Macaca fascicularis RABGAP1 (RAB GTPase activating protein 1)

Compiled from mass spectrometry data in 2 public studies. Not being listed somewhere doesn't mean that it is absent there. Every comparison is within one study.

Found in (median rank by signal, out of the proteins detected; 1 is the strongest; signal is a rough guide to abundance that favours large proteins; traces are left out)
cerebral cortex: no. 1500 of 5300 (1 study)
spinal cord: no. 1600 of 5200 (1 study)

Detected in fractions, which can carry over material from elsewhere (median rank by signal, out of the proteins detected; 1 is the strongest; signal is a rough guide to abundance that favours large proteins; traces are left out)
cerebral cortex, synaptosomes: no. 2100 of 7900 (1 study)